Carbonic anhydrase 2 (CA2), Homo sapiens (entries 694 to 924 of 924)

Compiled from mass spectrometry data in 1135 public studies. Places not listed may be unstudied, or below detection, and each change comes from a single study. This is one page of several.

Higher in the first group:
• embryoid bodies differentiated from human H9 embryonic stem cells vs human H9 embryonic stem cells | embryoid body differentiation vs undifferentiated stem cells | 2.8x (n=3)
• embryoid bodies differentiated from human HS980 embryonic stem cells vs human HS980 embryonic stem cells | embryoid body differentiation vs undifferentiated stem cells | 2.1x (n=3)
• FACS-sorted erythroid cells from in vitro differentiation of human CD34+ hematopoietic stem and progenitor cells | late basophilic stage vs proerythroblast/early basophilic stage | 1.9x (n=4)
• FACS-sorted erythroid cells from in vitro differentiation of human CD34+ hematopoietic stem and progenitor cells | orthochromatic stage vs polychromatophilic stage | 2.3x (n=4)
• esophageal biopsies from people | active eosinophilic esophagitis vs controls without active disease | 1.9x (n=15)
• esophageal biopsies from humans | Barrett's esophagus vs normal esophagus | 12x (n=5)
• esophageal epithelial biopsies from adults | eosinophilic esophagitis vs healthy control | 3.3x (n=10)
• frontal cortex tissue homogenates from human donors | Alzheimer's disease (Braak 4-6) vs non-demented controls (Braak 0-3) | 1.5x (n=30)
• patient-derived GNS166 glioma stem cells | 5 µM DDI199 (48 h) vs untreated | 6.4x (n=3)
• patient-derived GNS166 glioma stem cells cultured as adherent neural stem cell cultures | 5 µM FRB44 vs untreated | 3.6x (n=4)
• patient-derived GNS166 glioma stem cells cultured as adherent neural stem cell cultures | 5 µM FRB56 vs untreated | 3.6x (n=4)
• human GSC456 glioblastoma stem cells | YRDC knockdown vs control knockdown, both in high threonine medium | 1.8x (n=4)
• human HaCaT keratinocyte cells transduced with lentiviral shRNA | filaggrin shRNA knockdown vs scrambled shRNA control | 2x (n=4)
• human HCC827 lung adenocarcinoma cells | gefitinib-resistant HCC827/GR vs parental HCC827 | quantified only in GR resistant (n=3)
• human HEK293 Flp-In T-REx cells with tetracycline-induced KRAS-APEX2 fusion | KRAS G12D vs wild-type KRAS expression | 1.6x (n=3)
• extracellular vesicles from human HEK-293T cells | TSPAN2 overexpression vs CD63 overexpression | 1.6x (n=3)
• human HEK293T cells | DMAC1 knockout vs wild type | 2.1x (n=3)
• human HEK293T cells | MG132 vs DMSO in cysteine-free medium | 1.6x (n=4)
• lysosomes purified from human HEK293T cells | LYSET knockout vs wild type | 3.2x (n=3)
• CD34-positive hematopoietic stem cells from mobilized peripheral blood of healthy donors, expanded in vitro | 14 days on 3D PDMS scaffolds vs day 0 | 1.8x (n=4)
• human hematopoietic stem cells cultured ex vivo | day 11 vs day 7 of culture | 1.5x (n=4)
• human induced pluripotent stem cells undergoing hepatogenic differentiation | day 12 of hepatogenic differentiation vs day 0 undifferentiated | 12x (n=4)
• human induced pluripotent stem cells undergoing hepatogenic differentiation | day 12 of HC3X differentiation vs day 0 undifferentiated | 34x (n=4)
• human induced pluripotent stem cells undergoing hepatogenic differentiation | day 20 of HC3X differentiation vs day 0 undifferentiated | 46x (n=4)
• 3D spheroids of primary human hepatocytes | serum-free substitute vs fetal bovine serum at seeding, 2 weeks culture | 2.1x (n=4)
• 3D spheroids of primary human hepatocytes | serum-free substitute vs fetal bovine serum at seeding, 3 weeks culture | 1.9x (n=4)
• human HL-60 acute myeloid leukemia cells | venetoclax-azacitidine resistant subline vs parental | 1.5x (n=4)
• human HT-1080 fibrosarcoma cells | elesclomol with CuCl2 vs vehicle (DMSO) | 1.6x (n=3)
• human imBMEP-A immortalized bone marrow erythroid progenitor cells | day 7 vs day 0 of differentiation | 3.6x (n=8)
• induced hepatocytes differentiated from human iPSCs in culture vs human induced pluripotent stem cells | induced hepatocytes vs iPSCs, both control | 2.2x (n=5)
• human hiPSC-derived Ngn2-induced neurons vs human hiPSCs | Ngn2-induced neurons (18 days) vs hiPSCs | 5.7x (n=2)
• infrarenal abdominal aorta tissue from human adults | aneurysm tissue without thrombus vs control aorta | 17x (n=5)
• human induced pluripotent stem cells differentiated into keratinocytes in culture | day 17 of differentiation vs day 0 | 2.7x (n=5)
• macrophages differentiated from human induced pluripotent stem cells | IL-4 (48 h) vs untreated | 1.7x (n=3)
• human Ff-I01 iPSCs differentiated into hepatocyte-like cells in 2D culture | day 4 of differentiation vs day 0 iPSCs | 11x (n=2)
• human Ff-I01 iPSCs differentiated into hepatocyte-like cells in 2D culture | day 7 of differentiation vs day 0 iPSCs | 4.2x (n=3)
• human Ff-I01 iPSCs differentiated into hepatocyte-like cells in 2D culture | day 9 of differentiation vs day 0 iPSCs | 3.2x (n=3)
• human Ff-I01 iPSCs differentiated into hepatocyte-like cells in 2D culture | day 11 of differentiation vs day 0 iPSCs | 3.2x (n=3); this study has 3 more such comparisons
• human jejunal enteroids derived from adult stem cells | basal-out suspension culture vs Matrigel culture, both in differentiation medium for 6 days | 1.8x (n=4)
• human jejunal enteroids derived from adult stem cells | apical-out suspension culture vs Matrigel culture, both in differentiation medium for 6 days | 2.8x (n=4)
• human JMSU1 bladder cancer cells | erdafitinib-resistant vs parental | 4.4x (n=3)
• human K562 chronic myeloid leukemia cells and their imatinib-resistant derivative ImR | imatinib-resistant ImR vs parental K562, both drug-free | 3.1x (n=4)
• adjacent non-tumour kidney tissue from patients with chromophobe renal cell carcinoma | chromophobe renal cell carcinoma tumour vs adjacent healthy kidney tissue | 2.9x (n=10)
• monocyte-derived myeloid cells from healthy human blood donors vs monocytes from healthy human blood donors | M1 macrophages vs monocytes | 3.6x (n=3)
• monocyte-derived myeloid cells from healthy human blood donors vs monocytes from healthy human blood donors | M2 macrophages vs monocytes | 5.6x (n=3)
• human macrophages cultured on type I collagen | M2a vs M1 polarization, both in 2D culture | 2.8x (n=2)
• human MCF-7 breast cancer cells FACS-sorted from 3D spheroids | co-culture with neural progenitor cells vs spheroids alone | 1.6x (n=4)
• human MDA-MB-231 breast cancer cells | CD44 siRNA knockdown vs control | 1.5x (n=3)
• in vitro polarized macrophages derived from blood monocytes of healthy donors | M1 polarization (LPS + IFN-gamma) vs M2 polarization (IL-4 + IL-13) | 2x (n=3)
• monocyte-derived myeloid cells from healthy human blood donors | CAF-induced MDSC vs immature dendritic cells | 19x (n=3)
• neural progenitor cells differentiated from human induced pluripotent stem cells vs human induced pluripotent stem cells | neural progenitor cells vs pluripotent stem cells | 9.1x (n=6)
• human OCI-AML3 acute myeloid leukemia cells with doxycycline-induced sgRNA expression | ALAS1 sgRNA vs scrambled sgRNA, 6 days after doxycycline | 1.6x (n=4)
• human OCI-Ly8 diffuse large B cell lymphoma cells | DOT1L inhibitor vs DMSO | 1.9x (n=4)
• human OCI-Ly8 diffuse large B cell lymphoma cells | EZH2 inhibitor vs DMSO | 1.7x (n=4)
• human OCI-Ly8 diffuse large B cell lymphoma cells | DOT1L inhibitor plus EZH2 inhibitor vs DMSO | 2.6x (n=4)
• human OE33 oesophageal adenocarcinoma cells | radioresistant OE33R vs parental radiosensitive OE33P | 3.8x (n=4)
• pancreatic cells differentiated in vitro from human embryonic stem cell line HUES8 | day 59 duct-like organoids vs day 13 pancreatic progenitors | 2.9x (n=3)
• bioprinted 3D vascularized placenta barrier tissue models made from primary human trophoblasts and stroma cells | late-stage vs early-stage model | 1.8x (n=3)
• human erythrocytes isolated from peripheral blood vs human circulating reticulocytes isolated from peripheral blood | erythrocytes vs circulating reticulocytes | 1.9x (n=4)
• human ReNcell neural stem cells differentiated into neurons | day 8 vs day 0 of neuronal induction, 2D culture | 1.6x (n=2)
• human ReNcell neural stem cells differentiated into neurons | day 18 vs day 0 of neuronal induction, 2D culture | 2.4x (n=2)
• human SEM B-cell acute lymphoblastic leukemia cells carrying an auxin-inducible degron on CTCF | CTCF degradation by IAA (48 h) vs untreated | 1.5x (n=3)
• human SK-ES-1 Ewing sarcoma cells with doxycycline-inducible EWSR1-FLI1 shRNA | doxycycline-induced EWSR1-FLI1 knockdown vs untreated | 2.3x (n=3)
• full-thickness skin biopsies from leg wounds of healthy older adults | 2 days after wounding vs 1 day after wounding | 3.4x (n=14)
• full-thickness skin biopsies from leg wounds of healthy older adults | 7 days after wounding vs 1 day after wounding | 3.3x (n=14)
• sonicate fluid from arthroplasty components removed at revision surgery from people | periprosthetic joint infection vs non-infectious arthroplasty failure | 1.7x (n=24)
• human pluripotent stem cells differentiating into cerebral organoids | 4 days vs 0 min of differentiation | 1.5x (n=4)
• human pluripotent stem cells differentiating into cerebral organoids | 8 days vs 0 min of differentiation | 1.9x (n=4)
• human SU-DHL-6 diffuse large B cell lymphoma cells | EZH2 inhibitor vs DMSO | 3.6x (n=4)
• human SU-DHL-6 diffuse large B cell lymphoma cells | DOT1L inhibitor plus EZH2 inhibitor vs DMSO | 2.5x (n=4)
• postoperative abdominal drain fluid from patients after pancreatic surgery | postoperative leakage vs no leakage, day 1 after surgery | 1.6x (n=14)
• human SW1222 colorectal cancer cells | hypoxia vs normoxia, both at pH 7.4 | 12x (n=3)
• human SW1222 colorectal cancer cells | hypoxia vs normoxia, both at pH 6.4 | 8.3x (n=3)
• human SW1222 colorectal cancer cells | acidic pH 6.4 vs pH 7.4, both in hypoxia | 1.7x (n=3)
• post-mortem middle temporal lobe grey matter from human donors | early-onset Alzheimer's disease vs age-matched cognitively unimpaired younger controls | 2.9x (n=11)
• post-mortem middle temporal lobe grey matter from human donors | late-onset Alzheimer's disease vs age-matched cognitively unimpaired older controls | 1.8x (n=31)
• tumour interstitial fluid from human skin tumour biopsies | squamous cell carcinoma vs basal cell carcinoma | 3.9x (n=7)
• human U251 glioblastoma cells under continuous temozolomide treatment | temozolomide for 3 days vs untreated | 1.5x (n=5)
• human U251 glioblastoma cells under continuous temozolomide treatment | temozolomide for 6 days vs untreated | 1.6x (n=5)
• human U-2 OS osteosarcoma cells | CPSF6 knockdown vs non-silencing control, both at 37 °C | 3.4x (n=4)
• human U-2 OS osteosarcoma cells | CPSF6 knockdown vs non-silencing control, both at 32 °C | 2x (n=4)
• human U-2 OS osteosarcoma cells | CPSF6 knockdown vs non-silencing control, both at 39 °C | 2.5x (n=4)
• human U-2 OS osteosarcoma cells | 32 °C vs 37 °C in non-silencing control cells | 1.5x (n=4)
• tissue-engineered human veins | reconditioning with whole blood vs decellularized | 6.4x (n=15)

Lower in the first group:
• human A549 lung adenocarcinoma cells | bleomycin (60 ug/mL, 72 h) vs DMSO control | 1.9x (n=5)
• conditioned medium of human adipocytes differentiated in culture from adipose-derived stem cells | HSL siRNA knockdown vs control GFP siRNA | 2.1x (n=8)
• adrenal gland tissue from children | adrenocortical tumour vs normal adrenal tissue | 2.6x (n=32)
• ascending colon biopsies from pediatric patients | Crohn's disease affected area vs control | 2.6x (n=32)
• ascending colon biopsies from pediatric patients | ulcerative colitis affected area vs control | 3.2x (n=30)
• ascending colon biopsies from pediatric patients | Crohn's disease affected area vs non-affected area | 2x (n=32)
• primary human brain astrocytes cultured from healthy cortical tissue | HIV-1 and SARS-CoV-2 co-infection vs mock | 1.3x (n=3)
• primary B cells isolated from human peripheral blood and cultured | EBV infection (2 days) vs uninfected | 1.3x (n=3)
• surgically resected breast tissue from patients with triple-negative breast cancer | triple-negative breast tumor vs matched adjacent non-tumor tissue | 6.5x (n=9)
• extracellular vesicles isolated by size-exclusion chromatography from bronchoalveolar lavage fluid of adults | COPD patients vs healthy controls | 2.4x (n=11)
• human BT-549 breast cancer cells vs human MCF-10A breast epithelial cells | BT-549 triple-negative breast cancer cells vs non-tumorigenic MCF-10A cells | 82x (n=9)
• human Caki-1 clear cell renal carcinoma cells | ERRα shRNA knockdown vs control shRNA | 1.7x (n=3)
• primary chronic lymphocytic leukemia B cells from peripheral blood of patients, cultured ex vivo | 48 h after BCR stimulation vs before stimulation | 1.8x (n=6)
• extracellular vesicles isolated from the interstitium of human colon tissue | colon tumour vs non-tumour mucosa | 7.5x (n=10)
• formalin-fixed paraffin-embedded tissue from colorectal cancer patients | primary colorectal cancer tumour vs normal colon tissue | 6.6x (n=16)
• colon tissue of patients with metastatic colorectal cancer | primary colorectal carcinoma vs normal adjacent mucosa | 31x (n=4)
• colon tissue from colorectal cancer patients | colorectal cancer tumor vs adjacent normal tissue | 4.2x (n=45)
• colorectal adenocarcinoma tissue of colorectal cancer patients vs colonic mucosa of colorectal cancer patients | colorectal adenocarcinoma vs matched benign colonic mucosa | 5.2x (n=15)
• cortical neurons differentiated from human induced pluripotent stem cells vs neural progenitor cells differentiated from human induced pluripotent stem cells | neurons vs neural progenitor cells | 3.3x (n=6)
• cultured human cells | FBL knockdown vs scrambled control, 48 h | 1.3x (n=3)
• human neural stem cells differentiated in culture for 14 days vs human neural stem cells in culture | 14 days of differentiation (PBS) vs undifferentiated | 1.9x (n=3)
• human HCT116 colorectal cancer cells | miR-195-5p mimic vs negative control mimic | 1.7x (n=3)
• human HCT116 colorectal cancer cells | miR-497-5p mimic vs negative control mimic | 1.7x (n=3)
• human HCT116 colorectal cancer cells | CSC-enriched spheroids in serum-free 3D culture vs adherent parental cells in serum-containing medium | 4.5x (n=3)
• human Flp-In T-REx HEK293 cells inducibly expressing V5-FLAG-tagged GCase or empty vector | E326K GCase overexpression vs empty vector | 2x (n=2)
• human Flp-In T-REx HEK293 cells inducibly expressing V5-FLAG-tagged GCase or empty vector | L444P GCase overexpression vs empty vector | 1.9x (n=2)
• human HEK293 cells | MRPS27 knockout vs wild type | 1.8x (n=4)
• human HEK293 cells | COX6B1 knockout vs wild type | 4.4x (n=3)
• human HEK293 cells | ATP5F1B knockout vs wild type | 11x (n=3)
• human HEK293 cells | SDHA knockout vs control | 5.9x (n=3)
• human HEK293T cells | chronic heat stress 39 °C for 4 days vs 37 °C, wild type | 1.6x (n=3)
• human HEK293T cells | NDUFAF1 knockout vs wild type | 1.5x (n=3)
• human HEK293T cells | TIMMDC1 knockout vs wild type | 1.9x (n=3)
• human HEK293T cells | ATP5PD knockout vs wild type | 1.5x (n=3)
• hepatic progenitor cells (day 9 of differentiation) derived from human embryonic stem cells | HNF4A DNA-binding domain deletion vs wild type, at day 9 | 1.5x (n=4)
• human Huh7 cells | 10 µM DUBTAC A1 (48 h) vs DMSO | 1.5x (n=3)
• H9 human embryonic stem cells differentiating into induced neurons by NGN2 induction | day 4 vs day 0 of neuronal differentiation | 1.8x (n=2)
• H9 human embryonic stem cells differentiating into induced neurons by NGN2 induction | day 6 vs day 0 of neuronal differentiation | 3.5x (n=2)
• H9 human embryonic stem cells differentiating into induced neurons by NGN2 induction | day 8 vs day 0 of neuronal differentiation | 5.1x (n=2)
• H9 human embryonic stem cells differentiating into induced neurons by NGN2 induction | day 10 vs day 0 of neuronal differentiation | 6.9x (n=2)
• H9 human embryonic stem cells differentiating into induced neurons by NGN2 induction | day 12 vs day 0 of neuronal differentiation | 9.8x (n=2)
• human iPSC-derived cells carrying doxycycline-inducible NGN2, cultured feeder-free | day 7 of neuronal induction vs undifferentiated iPSCs | 2.9x (n=3)
• human iPSC-derived cells carrying doxycycline-inducible NGN2, cultured feeder-free | day 14 of neuronal induction vs undifferentiated iPSCs | 3x (n=3)
• small extracellular vesicles from the supernatant of human iPSC-derived astrocytes | TNFα and IL-1β stimulation (14 days) vs unstimulated | 1.6x (n=5)
• human iPSC-derived cardiomyocytes | day 60 vs day 5 of maturation, wild type | 24x (n=3)
• human iPSC-derived cardiomyocytes | day 60 vs day 5 of maturation, cTnC D65A mutant | 76x (n=3)
• human induced pluripotent stem cells differentiated into keratinocytes in culture | passage 0 vs day 17 of differentiation | 1.7x (n=5)
• macrophages differentiated from human induced pluripotent stem cells | IFNγ plus LPS vs IL-4 (48 h) | 2x (n=3)
• human KOLF2.1J iPSCs differentiated into neurons in culture | day 3 of neuronal differentiation vs undifferentiated iPSCs | 3.1x (n=5)
• human KOLF2.1J iPSCs differentiated into neurons in culture | day 7 of neuronal differentiation vs undifferentiated iPSCs | 10x (n=5)
• human KOLF2.1J iPSCs differentiated into neurons in culture | day 10 of neuronal differentiation vs undifferentiated iPSCs | 4.7x (n=5)
• human KOLF2.1J iPSCs differentiated into neurons in culture | day 14 of neuronal differentiation vs undifferentiated iPSCs | 3.4x (n=5); this study has 2 more such comparisons
• human NGN3-inducible iPSC-derived neurons (NGN3m line) differentiated in culture | day 5 vs day 0 of doxycycline-induced NGN3 differentiation | quantified only in Day 0 (n=3)
• human NGN3-inducible iPSC-derived neurons (NGN3m line) differentiated in culture | day 5 vs day 3 of doxycycline-induced NGN3 differentiation | quantified only in Day 3 (n=3)
• human imatinib-resistant ImR K562 cells transduced with shRNA | LIN28A shRNA knockdown vs scrambled shRNA | 2.8x (n=3)
• formalin-fixed paraffin-embedded kidney transplant biopsies from patients | T-cell-mediated rejection vs stable graft function control | 2.4x (n=5, technical repeats)
• formalin-fixed paraffin-embedded kidney transplant biopsies from patients | polyomavirus BK nephropathy vs stable graft function control | 3.5x (n=5, technical repeats)
• formalin-fixed paraffin-embedded kidney explant tissue from humans | diabetic kidney disease vs non-diseased kidney | 1.9x (n=5)
• liver tissue from patients with hepatocellular carcinoma | hepatocellular carcinoma tumor vs adjacent non-tumor tissue | 4.2x (n=124)
• liver tissue of hepatocellular carcinoma patients | hepatocellular carcinoma tumor vs matched adjacent non-tumor tissue | 3.2x (n=8)
• liver tissue of patients with metastatic colorectal cancer vs colon tissue of patients with metastatic colorectal cancer | liver metastasis vs normal adjacent colon mucosa | 32x (n=4)
• formalin-fixed paraffin-embedded liver tissue from patients with hepatocellular carcinoma | lymphocyte-rich hepatocellular carcinoma vs adjacent normal tissue | 2.2x (n=13)
• immune cell-depleted cell pellets (tumor, hepatocyte and stromal cells) from liver tissue of patients with hepatocellular carcinoma | hepatocellular carcinoma tumor vs adjacent non-tumorous liver | 2.7x (n=29)
• RIPA-soluble protein fraction of human liver tissue | severe alcohol-related hepatitis vs healthy liver | 3.4x (n=11)
• RIPA-soluble protein fraction of human liver tissue | alcohol-related cirrhosis vs healthy liver | 1.8x (n=11)
• RIPA-soluble protein fraction of human liver tissue | severe alcohol-related hepatitis vs alcohol-related cirrhosis | 1.8x (n=12)
• RIPA-insoluble protein fraction of human liver tissue | severe alcohol-related hepatitis vs healthy liver | 3.4x (n=11)
• surgically resected lung tissue from lung adenocarcinoma patients | lung adenocarcinoma vs matched adjacent normal lung | 3.9x (n=22)
• lung tissue of non-small cell lung cancer patients | lung tumor vs normal tumor-adjacent tissue | 4.3x (n=25)
• human MCF10A cells | TGF-β1 (10 days) vs untreated | 8.9x (n=2)
• human MCF7 breast cancer cells | co-culture with MDA-MB-231 cells (24 h, Transwell) vs culture alone | 1.4x (n=3)
• human MCF7 breast cancer cells | long-term estrogen-deprived (LTED) vs parental, both serum-starved and unstimulated | 42x (n=3)
• human MCF7 breast cancer cells | tamoxifen-resistant (TAMR) vs parental, both serum-starved and unstimulated | 5.9x (n=3)
• human MCF7 breast cancer cells | long-term estrogen-deprived (LTED) cells in their own estrogen-free medium vs parental cells in normal medium | 12x (n=3)
• human MCF7 breast cancer cells | tamoxifen-resistant (TAMR) cells with 4-hydroxytamoxifen vs parental cells in normal medium | 9.4x (n=3)
• human MCF7 breast cancer cells | long-term estrogen deprivation vs parental regular medium | 12x (n=3)
• human MDA-MB-231 breast cancer cells vs human MCF-10A breast epithelial cells | MDA-MB-231 triple-negative breast cancer cells vs non-tumorigenic MCF-10A cells | 97x (n=9)
• WHO grade I meningioma tumour tissue from patients | formalin-fixed paraffin-embedded vs fresh frozen preservation | 1.8x (n=8)
• extracellular vesicles secreted by human MOLM-14 acute myeloid leukemia cells | 100 nM crenolanib vs DMSO control | 1.4x (n=3)
• formalin-fixed paraffin-embedded pancreas tissue from people | acinar cell carcinoma vs normal | 4.8x (n=9)
• formalin-fixed paraffin-embedded pancreas tissue from people | pancreatoblastoma vs normal | 2.9x (n=9)
• formalin-fixed paraffin-embedded pancreas tissue from people | pancreatic ductal adenocarcinoma vs normal | 2.6x (n=9)
• human PC3 prostate cancer cells vs human RWPE-1 benign prostate epithelial cells | PC3 prostate cancer cells vs benign RWPE-1 cells, both in MEM | quantified only in RWPE-1 MEM (n=3)
• human induced pluripotent stem cell-derived retinal pigment epithelium monolayers | 48 h after enzymatic dissociation vs undissociated monolayer | 1.5x (n=3)
• human RKO colorectal cancer cells | miR-195-5p mimic vs negative control mimic | 2.3x (n=3)
• human RKO colorectal cancer cells | miR-497-5p mimic vs negative control mimic | 2.7x (n=3)
• saliva of adults with stage III grade C periodontitis | 6 months after non-surgical periodontal treatment vs before treatment | 3.1x (n=10)
• in vitro differentiated human SGBS adipocytes | rosiglitazone vs DMSO (8 days) | 1.5x (n=3)
• skin biopsies of human volunteers and psoriasis patients | lesional vs normally looking skin of psoriasis patients | 1.7x (n=5)
• skin tape strips from adults with moderate-to-severe atopic dermatitis, abrocitinib arm | abrocitinib 4 weeks vs before treatment, lesional skin | 1.8x (n=11)
• intact dorsal forebrain-enriched telencephalic organoids grown from human H9 embryonic stem cells | day 60 vs day 40 | 2.2x (n=3)
• PMA-differentiated human THP-1 macrophages vs human THP-1 cells | PMA-differentiated M0 macrophages vs undifferentiated THP-1 monocytes | 3.6x (n=3)
• human UM-Chor1 chordoma cells expressing Cas9 | TBXT-inhibiting DARPin D4 vs control DARPin E3_5, both with non-targeting sgRNA | 4.6x (n=3)
• human UM-Chor1 chordoma cells expressing Cas9 | TBXT-inhibiting DARPin D4 vs control DARPin E3_5, both with IGFBP3 knockout | 4.9x (n=3)

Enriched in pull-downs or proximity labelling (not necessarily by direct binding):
• anti-FLAG pull-downs from human 293 cells transfected with FLAG-AK2 vs anti-FLAG pull-downs from human 293 cells transfected with empty vector | FLAG-AK2 pull-down vs empty vector pull-down, both SDA crosslinked in cells | 2.4x (n=3)

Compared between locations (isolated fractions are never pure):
• Homo sapiens | embryonal carcinoma cells vs foreskin fibroblasts | quantified only in EC cells (n=3)
• Homo sapiens A549 cells | late vs early endosomes, infected without amphotericin B | 1.5x higher (n=3)
• Homo sapiens | primary adipocytes vs stromal vascular fraction | 13x lower (n=7)
• guanidine-HCl extracts of thoracic aortic aneurysm tissue from patients | heparin cation exchange peak vs protein extract | 1.9x lower (n=4)
• extracellular vesicles isolated by density gradient from postmortem brain tissue of individuals with Alzheimer's disease | density fraction 4 (endo-lysosomal-enriched EVs) vs fraction 1 (plasma membrane-enriched EVs) | 2.6x lower (n=8)
• extracellular vesicles isolated by density gradient from postmortem brain tissue of individuals with Alzheimer's disease | density fraction 7 (mitochondria-enriched EVs) vs fraction 4 (endo-lysosomal-enriched EVs) | 1.5x lower (n=8)
• extracellular vesicles isolated by density gradient from postmortem brain tissue of individuals with Alzheimer's disease | density fraction 8 vs fraction 1 | 3.5x lower (n=5)
• washed milk fat globules from human breast milk | milk fat globule membrane fraction vs intact milk fat globules | 3.8x lower (n=12)
• archival FFPE triple-negative breast cancer tissue, laser-microdissected cellular neighborhoods | immune-enriched vs tumor-enriched cellular neighborhood | 7x higher (n=4)
• FACS-sorted T cell populations from peripheral blood of healthy adult volunteers | MAIT cells vs non-MAIT CD3+ T cells | quantified only in MAIT cells (n=3)
• FACS-sorted T cell populations from peripheral blood of healthy adult volunteers | MAIT cells vs non-MAIT CD8+ T cells | quantified only in MAIT cells (n=3)
• Homo sapiens CD4+ T cells | nucleus vs cytosol, resting cells | 2.6x lower (n=3)
• Homo sapiens CD4+ T cells | membrane/organelle fraction vs cytosol, resting cells | 2.5x lower (n=3)
• Homo sapiens | artery vs adjacent parenchyma, non-demented control | 5.2x higher (n=4)
• cortical brain tissue of healthy adult humans | isolated cerebral vessels vs bulk cortical tissue | 18x lower (n=4)
• Homo sapiens cultured cells | nucleus vs cytoplasm in mock-infected cells | 19x lower (n=4)
• Homo sapiens | cultured fibroblasts vs cultured keratinocytes | quantified only in keratinocytes (n=5)
• laser-capture microdissected formalin-fixed lung tissue from humans | epithelium overlying fibroblastic foci vs IPF alveoli | 2.4x lower (n=11)
• laser-microdissected epithelial cells from human fallopian tube lesions and high-grade serous carcinoma | FOXJ1-positive vs FOXJ1-negative epithelium | 1.6x lower (n=25)
• Homo sapiens | fibroblastic focus vs adjacent alveoli | 3.5x lower (n=6)
• laser-capture microdissected formalin-fixed lung tissue from humans | fibroblastic foci vs IPF alveoli | 2.4x lower (n=12)
• Homo sapiens | foreskin fibroblasts vs H9 embryonic stem cells | 1.4x lower (n=3)
• Homo sapiens | foreskin fibroblasts vs HS980 embryonic stem cells | 2x lower (n=3)
• Homo sapiens | immortalized HCMEC/D3 cells vs primary HBMVEC | 13x higher (n=3)
• Homo sapiens HEK293F cells | nuclear fraction vs cytoplasmic fraction | quantified only in cytoplasm input (n=4)
• Homo sapiens | hepatic stellate cells vs hepatocytes | quantified only in Hepatocytes (n=3)
• Homo sapiens | HT-29 cells vs iPSCs | 2.2x higher (n=3)
• Homo sapiens | Huh-7 Lunet hepatoma cells vs HEK293 cells | 3.2x lower (n=4)
• Homo sapiens | hiPS cells vs HEK293 cells, both carrying inducible KRAB-dCas9 | 38x lower (n=3)
• Homo sapiens | KURAMOCHI vs OVSAHO cells | 9.6x higher (n=6)
• Homo sapiens | KURAMOCHI vs NIHOVCAR3 cells | 17x lower (n=6)
• Homo sapiens | KURAMOCHI vs CAOV3 cells | 3.8x higher (n=6)
• sorted cells of the IDH1-mutant astrocytoma-derived line LGG275 after growth factor withdrawal | CD44-negative GLAST-negative oligodendrocyte-like cells vs CD44-positive GLAST-positive astrocyte-like cells | 6.1x lower (n=3)
• laser-microdissected formalin-fixed paraffin-embedded lung sections from people with idiopathic pulmonary fibrosis | blood vessels vs alveoli | 2.8x lower (n=3)
• Homo sapiens | MCF-7 vs HEK293 cells | 7.3x higher (n=3)
• Homo sapiens | monocytes vs CD8+ T cells | quantified only in Monocytes (n=4)
• human neural stem cells | nucleus vs whole cell input | 3.2x lower (n=4)
• human neural stem cells | nucleus vs cytosol | 4.1x lower (n=4)
• Homo sapiens | hSYN1::dTomato+ neurons vs SOX2::EGFP+ progenitors at day 40 | 2.7x lower (n=3)
• Homo sapiens | hSYN1::dTomato+ neurons vs SOX2::EGFP+ progenitors at day 60 | 1.6x lower (n=3)
• Homo sapiens | hSYN1::dTomato+ neurons vs SOX2::EGFP+ progenitors at day 90 | 2.3x lower (n=3)
• Homo sapiens | hSYN1::dTomato+ neurons vs SOX2::EGFP+ progenitors at day 120 | 1.6x lower (n=3)
• Homo sapiens | ductal organoids vs exocrine tissue | 5.6x higher (n=2)
• Homo sapiens | islets vs exocrine tissue, non-pregnant | 4x lower (n=6)
• Homo sapiens prefrontal cortex | large EVs vs small EVs, both from non-demented controls | 3.1x higher (n=3, technical repeats)
• Homo sapiens | red blood cells vs dermal interstitial fluid | 34x higher (n=5)
• Homo sapiens | RKO cells vs iPSCs | 3.3x higher (n=3)
• Homo sapiens | visceral vs subcutaneous adipose tissue | 3x lower (n=32)
• laser-microdissected formalin-fixed post-mortem human brain tissue | white matter vs cortex in control brain | 4.5x higher (n=3)

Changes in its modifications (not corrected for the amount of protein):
• K39 acetylation (P00918): human HAP1 cells | MS-275 (3 µM, 24 h) vs untreated | 1.6x higher (n=3)
• K39 acetylation (P00918): human HAP1 cells | HDAC2 knockout with catalytically inactive HDAC2 vs wild type | 2.3x lower (n=3)
• K39 acetylation (P00918): human HAP1 cells | HDAC3 knockout with catalytically inactive HDAC3 vs wild type | 1.9x lower (n=3)